**eml2 (EMAP-like 2), Danio rerio**

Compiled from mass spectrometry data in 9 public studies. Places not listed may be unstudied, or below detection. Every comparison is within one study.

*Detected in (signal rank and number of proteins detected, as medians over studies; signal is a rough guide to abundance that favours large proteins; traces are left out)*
PAC2 cells | no. 520 of 6400 (1 study)
eye | no. 440 of 2700 (1 study)
medulla oblongata | no. 340 of 580 (1 study)
larva | no. 1400 of 6000 (1 study)
sperm | no. 1300 of 4700 (1 study)
atrium | no. 2000 of 5300 (1 study)
larval trunk | no. 2300 of 5700 (1 study)
liver | no. 2200 of 5200 (1 study)
ventricle | no. 2300 of 5000 (1 study)

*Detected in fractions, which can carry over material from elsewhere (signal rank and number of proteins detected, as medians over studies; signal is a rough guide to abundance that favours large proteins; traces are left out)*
lens, cortex | no. 150 of 1600 (1 study)
lens, nucleus | no. 200 of 1500 (1 study)